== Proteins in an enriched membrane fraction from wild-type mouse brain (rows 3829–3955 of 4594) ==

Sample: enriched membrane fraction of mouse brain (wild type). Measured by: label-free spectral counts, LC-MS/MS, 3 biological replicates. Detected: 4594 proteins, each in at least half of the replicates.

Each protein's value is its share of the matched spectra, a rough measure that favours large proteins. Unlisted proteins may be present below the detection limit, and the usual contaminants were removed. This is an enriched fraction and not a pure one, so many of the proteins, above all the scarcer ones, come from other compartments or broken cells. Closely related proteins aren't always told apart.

{"rank": 3829, "gene_name": "Ppp6r1", "name": "Serine/threonine-protein phosphatase 6 regulatory subunit 1", "abundance (ppm)": 29, "seen_in": "3/3", "known_location": "cytoplasm"}
{"rank": 3830, "gene_name": "Nars2", "name": "Asparaginyl-tRNA synthetase", "abundance (ppm)": 29, "seen_in": "3/3", "known_location": "mitochondrion"}
{"rank": 3831, "gene_name": "Cyp4x1", "name": "Cytochrome P450 4X1", "abundance (ppm)": 29, "seen_in": "3/3", "known_location": "endoplasmic reticulum and microsome membrane"}
{"rank": 3832, "gene_name": "Cygb", "name": "Cytoglobin", "abundance (ppm)": 29, "seen_in": "3/3", "known_location": "cytoplasm and nucleus"}
{"rank": 3833, "gene_name": "Mrpl3", "name": "Large ribosomal subunit protein uL3m", "abundance (ppm)": 29, "seen_in": "3/3", "known_location": "mitochondrion"}
{"rank": 3834, "gene_name": "Tmem222", "name": "Transmembrane protein 222", "abundance (ppm)": 29, "seen_in": "3/3", "known_location": "membrane and cell projection"}
{"rank": 3835, "gene_name": "Elapor1", "name": "Endosome/lysosome-associated apoptosis and autophagy regulator 1", "abundance (ppm)": 29, "seen_in": "3/3", "known_location": "cell membrane and late endosome membrane"}
{"rank": 3836, "gene_name": "Hdhd5", "name": "Haloacid dehalogenase-like hydrolase domain-containing 5", "abundance (ppm)": 29, "seen_in": "3/3", "known_location": ""}
{"rank": 3837, "gene_name": "Nploc4", "name": "Nuclear protein localization protein 4 homolog", "abundance (ppm)": 29, "seen_in": "3/3", "known_location": "cytoplasm and cytosol"}
{"rank": 3838, "gene_name": "Nufip2", "name": "FMR1-interacting protein NUFIP2", "abundance (ppm)": 29, "seen_in": "3/3", "known_location": "nucleus and cytoplasm"}
{"rank": 3839, "gene_name": "Pxk", "name": "PX domain-containing protein kinase-like protein", "abundance (ppm)": 29, "seen_in": "3/3", "known_location": "cytoplasm and cell membrane"}
{"rank": 3840, "gene_name": "Tor2a", "name": "Prosalusin", "abundance (ppm)": 29, "seen_in": "3/3", "known_location": "secreted"}
{"rank": 3841, "gene_name": "ARL1", "name": "ADP-ribosylation factor-like protein 1", "abundance (ppm)": 29, "seen_in": "3/3", "known_location": "Golgi and membrane"}
{"rank": 3842, "gene_name": "NXPH1", "name": "Neurexophilin-1", "abundance (ppm)": 29, "seen_in": "3/3", "known_location": "secreted"}
{"rank": 3843, "gene_name": "Ttc3", "name": "E3 ubiquitin-protein ligase TTC3", "abundance (ppm)": 29, "seen_in": "3/3", "known_location": "nucleus and cytoplasm"}
{"rank": 3844, "gene_name": "Ybx1", "name": "Y-box-binding protein 1", "abundance (ppm)": 29, "seen_in": "3/3", "known_location": "cytoplasm and nucleus"}
{"rank": 3845, "gene_name": "Ufd1", "name": "Ubiquitin recognition factor in ER-associated degradation protein 1", "abundance (ppm)": 29, "seen_in": "3/3", "known_location": "nucleus and cytoplasm"}
{"rank": 3846, "gene_name": "Pten", "name": "Phosphatidylinositol 3,4,5-trisphosphate 3-phosphatase and dual-specificity protein phosphatase PTEN", "abundance (ppm)": 29, "seen_in": "3/3", "known_location": "cytoplasm and nucleus"}
{"rank": 3847, "gene_name": "Slc5a6", "name": "Sodium-dependent multivitamin transporter", "abundance (ppm)": 29, "seen_in": "3/3", "known_location": "cell membrane and apical cell membrane"}
{"rank": 3848, "gene_name": "Mcts1", "name": "Malignant T-cell-amplified sequence 1", "abundance (ppm)": 29, "seen_in": "3/3", "known_location": "cytoplasm"}
{"rank": 3849, "gene_name": "Zdhhc9", "name": "Palmitoyltransferase ZDHHC9", "abundance (ppm)": 29, "seen_in": "3/3", "known_location": "endoplasmic reticulum and Golgi"}
{"rank": 3850, "gene_name": "Rnf11", "name": "RING finger protein 11", "abundance (ppm)": 29, "seen_in": "3/3", "known_location": "early endosome and recycling endosome"}
{"rank": 3851, "gene_name": "Vps26c", "name": "Vacuolar protein sorting-associated protein 26C", "abundance (ppm)": 29, "seen_in": "3/3", "known_location": "endosome"}
{"rank": 3852, "gene_name": "Rab27a", "name": "Ras-related protein Rab-27A", "abundance (ppm)": 29, "seen_in": "3/3", "known_location": "membrane and melanosome"}
{"rank": 3853, "gene_name": "Psmd4", "name": "26S proteasome non-ATPase regulatory subunit 4", "abundance (ppm)": 29, "seen_in": "3/3", "known_location": ""}
{"rank": 3854, "gene_name": "Chrm2", "name": "Muscarinic acetylcholine receptor M2", "abundance (ppm)": 29, "seen_in": "3/3", "known_location": "cell membrane and postsynaptic cell membrane"}
{"rank": 3855, "gene_name": "Mpv17l", "name": "Mpv17-like protein", "abundance (ppm)": 29, "seen_in": "3/3", "known_location": "peroxisome and cytoplasm"}
{"rank": 3856, "gene_name": "Mrpl13", "name": "Large ribosomal subunit protein uL13m", "abundance (ppm)": 29, "seen_in": "3/3", "known_location": "mitochondrion"}
{"rank": 3857, "gene_name": "Mrpl44", "name": "Large ribosomal subunit protein mL44", "abundance (ppm)": 29, "seen_in": "3/3", "known_location": "mitochondrion"}
{"rank": 3858, "gene_name": "EXTL3", "name": "Exostosin-like 3", "abundance (ppm)": 29, "seen_in": "3/3", "known_location": "endoplasmic reticulum and Golgi"}
{"rank": 3859, "gene_name": "Tmem151a", "name": "Transmembrane protein 151A", "abundance (ppm)": 29, "seen_in": "3/3", "known_location": "endoplasmic reticulum and cell projection"}
{"rank": 3860, "gene_name": "Chmp5", "name": "Charged multivesicular body protein 5", "abundance (ppm)": 29, "seen_in": "3/3", "known_location": "cytoplasm and cytosol"}
{"rank": 3861, "gene_name": "Sh2b1", "name": "SH2B adapter protein 1", "abundance (ppm)": 29, "seen_in": "3/3", "known_location": "cytoplasm and membrane"}
{"rank": 3862, "gene_name": "Large1", "name": "Xylosyl- and glucuronyltransferase LARGE1", "abundance (ppm)": 29, "seen_in": "3/3", "known_location": "Golgi"}
{"rank": 3863, "gene_name": "Dhx57", "name": "Putative ATP-dependent RNA helicase DHX57", "abundance (ppm)": 29, "seen_in": "3/3", "known_location": ""}
{"rank": 3864, "gene_name": "Atat1", "name": "Alpha-tubulin N-acetyltransferase 1", "abundance (ppm)": 29, "seen_in": "3/3", "known_location": "cytoplasm and membrane"}
{"rank": 3865, "gene_name": "Yipf3", "name": "Protein YIPF3", "abundance (ppm)": 29, "seen_in": "3/3", "known_location": "cell membrane and Golgi"}
{"rank": 3866, "gene_name": "Chmp1b2", "name": "Charged multivesicular body protein 1B2", "abundance (ppm)": 29, "seen_in": "3/3", "known_location": "cytoplasm and cytosol"}
{"rank": 3867, "gene_name": "ARCN1", "name": "Coatomer subunit delta", "abundance (ppm)": 29, "seen_in": "2/3", "known_location": "cytoplasm and Golgi"}
{"rank": 3868, "gene_name": "Smad2/Smad3", "name": "Mothers against decapentaplegic homolog 2", "abundance (ppm)": 29, "seen_in": "2/3", "known_location": "cytoplasm and nucleus"}
{"rank": 3869, "gene_name": "Rab37", "name": "Ras-related protein Rab-37", "abundance (ppm)": 29, "seen_in": "3/3", "known_location": "cytoplasmic vesicle and cell projection"}
{"rank": 3870, "gene_name": "Ctdsp1", "name": "Carboxy-terminal domain RNA polymerase II polypeptide A small phosphatase 1", "abundance (ppm)": 28, "seen_in": "2/3", "known_location": "nucleus"}
{"rank": 3871, "gene_name": "GLRA3", "name": "Glycine receptor subunit alpha-3", "abundance (ppm)": 28, "seen_in": "2/3", "known_location": "postsynaptic cell membrane and perikaryon"}
{"rank": 3872, "gene_name": "Sar1b", "name": "Small COPII coat GTPase SAR1B", "abundance (ppm)": 28, "seen_in": "2/3", "known_location": "endoplasmic reticulum and Golgi"}
{"rank": 3873, "gene_name": "Snx17", "name": "Sorting nexin-17", "abundance (ppm)": 25, "seen_in": "2/3", "known_location": "cytoplasm and early endosome"}
{"rank": 3874, "gene_name": "Evi2a", "name": "Protein EVI2A", "abundance (ppm)": 25, "seen_in": "3/3", "known_location": "membrane"}
{"rank": 3875, "gene_name": "Dpy19l3", "name": "Protein C-mannosyl-transferase DPY19L3", "abundance (ppm)": 25, "seen_in": "3/3", "known_location": "endoplasmic reticulum"}
{"rank": 3876, "gene_name": "Cplx2", "name": "Complexin-2", "abundance (ppm)": 25, "seen_in": "3/3", "known_location": "cytoplasm and cytosol"}
{"rank": 3877, "gene_name": "TIMM10", "name": "Mitochondrial import inner membrane translocase subunit Tim10", "abundance (ppm)": 25, "seen_in": "2/3", "known_location": "mitochondrion"}
{"rank": 3878, "gene_name": "Phlda3", "name": "Pleckstrin homology-like domain family A member 3", "abundance (ppm)": 25, "seen_in": "2/3", "known_location": "cytoplasm and membrane"}
{"rank": 3879, "gene_name": "Rtp2", "name": "Receptor-transporting protein 2", "abundance (ppm)": 25, "seen_in": "2/3", "known_location": "cell membrane"}
{"rank": 3880, "gene_name": "Mrpl54", "name": "Large ribosomal subunit protein mL54", "abundance (ppm)": 25, "seen_in": "3/3", "known_location": "mitochondrion"}
{"rank": 3881, "gene_name": "P0CI71", "name": "Dyslexia-associated protein KIAA0319 homolog", "abundance (ppm)": 25, "seen_in": "3/3", "known_location": "cell membrane and early endosome membrane"}
{"rank": 3882, "gene_name": "GGPS1", "name": "Geranylgeranyl pyrophosphate synthase", "abundance (ppm)": 25, "seen_in": "3/3", "known_location": "cytoplasm and perinuclear region"}
{"rank": 3883, "gene_name": "Spag1", "name": "Sperm-associated antigen 1", "abundance (ppm)": 25, "seen_in": "3/3", "known_location": "cytoplasm and dynein axonemal particle"}
{"rank": 3884, "gene_name": "Lifr", "name": "Leukemia inhibitory factor receptor", "abundance (ppm)": 25, "seen_in": "3/3", "known_location": "cell membrane and secreted"}
{"rank": 3885, "gene_name": "Speg", "name": "Striated muscle-specific serine/threonine-protein kinase", "abundance (ppm)": 25, "seen_in": "3/3", "known_location": "nucleus"}
{"rank": 3886, "gene_name": "Denr", "name": "Density-regulated protein", "abundance (ppm)": 25, "seen_in": "3/3", "known_location": "cytoplasm"}
{"rank": 3887, "gene_name": "Cbln2", "name": "Cerebellin-2", "abundance (ppm)": 25, "seen_in": "3/3", "known_location": "secreted"}
{"rank": 3888, "gene_name": "Gpld1", "name": "Phosphatidylinositol-glycan-specific phospholipase D", "abundance (ppm)": 25, "seen_in": "3/3", "known_location": "secreted"}
{"rank": 3889, "gene_name": "Nudt9", "name": "ADP-ribose pyrophosphatase, mitochondrial", "abundance (ppm)": 25, "seen_in": "3/3", "known_location": "mitochondrion"}
{"rank": 3890, "gene_name": "B3galt6", "name": "Beta-1,3-galactosyltransferase 6", "abundance (ppm)": 25, "seen_in": "2/3", "known_location": "Golgi"}
{"rank": 3891, "gene_name": "Slc16a2", "name": "Monocarboxylate transporter 8", "abundance (ppm)": 25, "seen_in": "3/3", "known_location": "cell membrane and apical cell membrane"}
{"rank": 3892, "gene_name": "mt-Co3", "name": "Cytochrome c oxidase subunit 3", "abundance (ppm)": 25, "seen_in": "3/3", "known_location": "mitochondrion"}
{"rank": 3893, "gene_name": "ACSS2", "name": "Acetyl-coenzyme A synthetase, cytoplasmic", "abundance (ppm)": 25, "seen_in": "3/3", "known_location": "cytoplasm and cytosol"}
{"rank": 3894, "gene_name": "Stmn4", "name": "Stathmin-4", "abundance (ppm)": 25, "seen_in": "3/3", "known_location": "Golgi and cell projection"}
{"rank": 3895, "gene_name": "Ccdc124", "name": "Coiled-coil domain-containing protein 124", "abundance (ppm)": 25, "seen_in": "3/3", "known_location": "cytoplasm and cytoskeleton"}
{"rank": 3896, "gene_name": "Arl2", "name": "ADP-ribosylation factor-like protein 2", "abundance (ppm)": 25, "seen_in": "3/3", "known_location": "mitochondrion and cytoplasm"}
{"rank": 3897, "gene_name": "Lrtm2", "name": "Leucine-rich repeat and transmembrane domain-containing protein 2", "abundance (ppm)": 25, "seen_in": "3/3", "known_location": "membrane"}
{"rank": 3898, "gene_name": "Gabarapl1", "name": "Gamma-aminobutyric acid receptor-associated protein-like 1", "abundance (ppm)": 25, "seen_in": "3/3", "known_location": "cytoplasmic vesicle and autophagosome"}
{"rank": 3899, "gene_name": "Pzp", "name": "Pregnancy zone protein", "abundance (ppm)": 25, "seen_in": "3/3", "known_location": "secreted"}
{"rank": 3900, "gene_name": "Mrpl16", "name": "Large ribosomal subunit protein uL16m", "abundance (ppm)": 25, "seen_in": "3/3", "known_location": "mitochondrion"}
{"rank": 3901, "gene_name": "Coq3", "name": "Ubiquinone biosynthesis O-methyltransferase, mitochondrial", "abundance (ppm)": 25, "seen_in": "3/3", "known_location": "mitochondrion"}
{"rank": 3902, "gene_name": "Dipk2a", "name": "Divergent protein kinase domain 2A", "abundance (ppm)": 25, "seen_in": "3/3", "known_location": "Golgi and cytoplasmic vesicle"}
{"rank": 3903, "gene_name": "Slc25a21", "name": "Mitochondrial 2-oxodicarboxylate carrier", "abundance (ppm)": 25, "seen_in": "3/3", "known_location": "mitochondrion"}
{"rank": 3904, "gene_name": "SELENOT", "name": "Thioredoxin reductase-like selenoprotein T", "abundance (ppm)": 25, "seen_in": "3/3", "known_location": "endoplasmic reticulum"}
{"rank": 3905, "gene_name": "Mrm1", "name": "rRNA methyltransferase 1, mitochondrial", "abundance (ppm)": 25, "seen_in": "3/3", "known_location": "mitochondrion"}
{"rank": 3906, "gene_name": "Tmem178a", "name": "Transmembrane protein 178A", "abundance (ppm)": 25, "seen_in": "3/3", "known_location": "endoplasmic reticulum"}
{"rank": 3907, "gene_name": "NRAS", "name": "GTPase NRas", "abundance (ppm)": 25, "seen_in": "3/3", "known_location": "cell membrane and Golgi"}
{"rank": 3908, "gene_name": "Nudt17", "name": "m7GpppN-mRNA hydrolase NUDT17", "abundance (ppm)": 25, "seen_in": "3/3", "known_location": ""}
{"rank": 3909, "gene_name": "Lgals8", "name": "Galectin-8", "abundance (ppm)": 25, "seen_in": "3/3", "known_location": "cytoplasmic vesicle and cytoplasm"}
{"rank": 3910, "gene_name": "Bicd1", "name": "Protein bicaudal D homolog 1", "abundance (ppm)": 25, "seen_in": "3/3", "known_location": "Golgi"}
{"rank": 3911, "gene_name": "Smim20", "name": "Small integral membrane protein 20", "abundance (ppm)": 25, "seen_in": "3/3", "known_location": "mitochondrion and secreted"}
{"rank": 3912, "gene_name": "Gfra1", "name": "GDNF family receptor alpha-1", "abundance (ppm)": 25, "seen_in": "3/3", "known_location": "cell membrane and Golgi"}
{"rank": 3913, "gene_name": "Cacng4", "name": "Voltage-dependent calcium channel gamma-4 subunit", "abundance (ppm)": 25, "seen_in": "3/3", "known_location": "cell membrane"}
{"rank": 3914, "gene_name": "Adam17", "name": "Disintegrin and metalloproteinase domain-containing protein 17", "abundance (ppm)": 25, "seen_in": "3/3", "known_location": "cell membrane and secreted"}
{"rank": 3915, "gene_name": "Mtm1", "name": "Myotubularin", "abundance (ppm)": 25, "seen_in": "3/3", "known_location": "cytoplasm and cell membrane"}
{"rank": 3916, "gene_name": "P33monox", "name": "Putative monooxygenase p33MONOX", "abundance (ppm)": 25, "seen_in": "3/3", "known_location": "cytoplasm"}
{"rank": 3917, "gene_name": "Ryr3", "name": "Ryanodine receptor 3", "abundance (ppm)": 25, "seen_in": "3/3", "known_location": "sarcoplasmic reticulum membrane"}
{"rank": 3918, "gene_name": "Bnip3", "name": "BCL2/adenovirus E1B 19 kDa protein-interacting protein 3", "abundance (ppm)": 25, "seen_in": "3/3", "known_location": "mitochondrion"}
{"rank": 3919, "gene_name": "Sphk2", "name": "Sphingosine kinase 2", "abundance (ppm)": 25, "seen_in": "3/3", "known_location": "lysosome and cytoplasm"}
{"rank": 3920, "gene_name": "RHOC", "name": "Rho-related GTP-binding protein RhoC", "abundance (ppm)": 25, "seen_in": "3/3", "known_location": "cell membrane and cleavage furrow"}
{"rank": 3921, "gene_name": "Tmem67", "name": "Meckelin", "abundance (ppm)": 25, "seen_in": "3/3", "known_location": "cell membrane and endoplasmic reticulum"}
{"rank": 3922, "gene_name": "Vps37c", "name": "Vacuolar protein sorting-associated protein 37C", "abundance (ppm)": 25, "seen_in": "3/3", "known_location": "late endosome membrane"}
{"rank": 3923, "gene_name": "Sft2d2", "name": "Vesicle transport protein SFT2B", "abundance (ppm)": 25, "seen_in": "3/3", "known_location": "membrane"}
{"rank": 3924, "gene_name": "Xkr7", "name": "XK-related protein 7", "abundance (ppm)": 25, "seen_in": "3/3", "known_location": "cell membrane"}
{"rank": 3925, "gene_name": "Dnajc8", "name": "DnaJ homolog subfamily C member 8", "abundance (ppm)": 25, "seen_in": "3/3", "known_location": "nucleus"}
{"rank": 3926, "gene_name": "Tmem237", "name": "Transmembrane protein 237", "abundance (ppm)": 25, "seen_in": "3/3", "known_location": "membrane and cell projection"}
{"rank": 3927, "gene_name": "Nudt16", "name": "U8 snoRNA-decapping enzyme", "abundance (ppm)": 25, "seen_in": "3/3", "known_location": "nucleus and nucleolus"}
{"rank": 3928, "gene_name": "TRAM1", "name": "Translocating chain-associated membrane protein 1", "abundance (ppm)": 25, "seen_in": "3/3", "known_location": "endoplasmic reticulum"}
{"rank": 3929, "gene_name": "BNIP3L", "name": "BCL2/adenovirus E1B 19 kDa protein-interacting protein 3-like", "abundance (ppm)": 25, "seen_in": "2/3", "known_location": "nucleus and endoplasmic reticulum"}
{"rank": 3930, "gene_name": "Ndfip1", "name": "NEDD4 family-interacting protein 1", "abundance (ppm)": 25, "seen_in": "3/3", "known_location": "endosome membrane and Golgi"}
{"rank": 3931, "gene_name": "Eef1e1", "name": "Eukaryotic translation elongation factor 1 epsilon-1", "abundance (ppm)": 25, "seen_in": "3/3", "known_location": "cytoplasm and nucleus"}
{"rank": 3932, "gene_name": "STARD3", "name": "StAR-related lipid transfer protein 3", "abundance (ppm)": 25, "seen_in": "3/3", "known_location": "late endosome membrane"}
{"rank": 3933, "gene_name": "Alg9", "name": "Alpha-1,2-mannosyltransferase ALG9", "abundance (ppm)": 25, "seen_in": "3/3", "known_location": "endoplasmic reticulum"}
{"rank": 3934, "gene_name": "ELAVL2", "name": "ELAV-like protein 2", "abundance (ppm)": 25, "seen_in": "3/3", "known_location": ""}
{"rank": 3935, "gene_name": "Pin4", "name": "Peptidyl-prolyl cis-trans isomerase NIMA-interacting 4", "abundance (ppm)": 25, "seen_in": "3/3", "known_location": "nucleus and nucleolus"}
{"rank": 3936, "gene_name": "Zdhhc21", "name": "Palmitoyltransferase ZDHHC21", "abundance (ppm)": 25, "seen_in": "3/3", "known_location": "Golgi and cell membrane"}
{"rank": 3937, "gene_name": "Cd44", "name": "CD44 antigen", "abundance (ppm)": 25, "seen_in": "3/3", "known_location": "cell membrane and cell projection"}
{"rank": 3938, "gene_name": "Tmem278", "name": "Transmembrane protein 278", "abundance (ppm)": 25, "seen_in": "3/3", "known_location": "membrane"}
{"rank": 3939, "gene_name": "Gpr180", "name": "Integral membrane protein GPR180", "abundance (ppm)": 25, "seen_in": "3/3", "known_location": "membrane"}
{"rank": 3940, "gene_name": "Dennd4b", "name": "DENN domain-containing protein 4B", "abundance (ppm)": 25, "seen_in": "3/3", "known_location": "Golgi"}
{"rank": 3941, "gene_name": "Tmem231", "name": "Transmembrane protein 231", "abundance (ppm)": 25, "seen_in": "3/3", "known_location": "cell projection and cilium membrane"}
{"rank": 3942, "gene_name": "SNRPB/SNRPN", "name": "Small nuclear ribonucleoprotein-associated proteins B and B'", "abundance (ppm)": 25, "seen_in": "3/3", "known_location": "cytoplasm and cytosol"}
{"rank": 3943, "gene_name": "Nckap1l", "name": "Nck-associated protein 1-like", "abundance (ppm)": 25, "seen_in": "3/3", "known_location": "membrane and cytoplasm"}
{"rank": 3944, "gene_name": "RPL37A", "name": "Large ribosomal subunit protein eL43", "abundance (ppm)": 25, "seen_in": "3/3", "known_location": "cytoplasm"}
{"rank": 3945, "gene_name": "VSTM2B", "name": "V-set and transmembrane domain-containing protein 2B", "abundance (ppm)": 25, "seen_in": "3/3", "known_location": "membrane"}
{"rank": 3946, "gene_name": "Mib1", "name": "E3 ubiquitin-protein ligase MIB1", "abundance (ppm)": 25, "seen_in": "3/3", "known_location": "cytoplasm and cytoskeleton"}
{"rank": 3947, "gene_name": "Retreg1", "name": "Reticulophagy regulator 1", "abundance (ppm)": 25, "seen_in": "3/3", "known_location": "Golgi and endoplasmic reticulum"}
{"rank": 3948, "gene_name": "Cln8", "name": "Protein CLN8", "abundance (ppm)": 25, "seen_in": "3/3", "known_location": "endoplasmic reticulum"}
{"rank": 3949, "gene_name": "Rpe", "name": "Ribulose-phosphate 3-epimerase", "abundance (ppm)": 25, "seen_in": "3/3", "known_location": ""}
{"rank": 3950, "gene_name": "Tmem100", "name": "Transmembrane protein 100", "abundance (ppm)": 25, "seen_in": "3/3", "known_location": "cell membrane and membrane"}
{"rank": 3951, "gene_name": "Rgs19", "name": "Regulator of G-protein signaling 19", "abundance (ppm)": 25, "seen_in": "3/3", "known_location": "membrane"}
{"rank": 3952, "gene_name": "Agtpbp1", "name": "Cytosolic carboxypeptidase 1", "abundance (ppm)": 25, "seen_in": "3/3", "known_location": "cytoplasm and cytosol"}
{"rank": 3953, "gene_name": "Hrh3", "name": "Histamine H3 receptor", "abundance (ppm)": 25, "seen_in": "3/3", "known_location": "cell membrane"}
{"rank": 3954, "gene_name": "MFSD5", "name": "Molybdate-anion transporter", "abundance (ppm)": 25, "seen_in": "3/3", "known_location": "cell membrane"}
{"rank": 3955, "gene_name": "SNRPD3", "name": "Small nuclear ribonucleoprotein Sm D3", "abundance (ppm)": 25, "seen_in": "3/3", "known_location": "cytoplasm and cytosol"}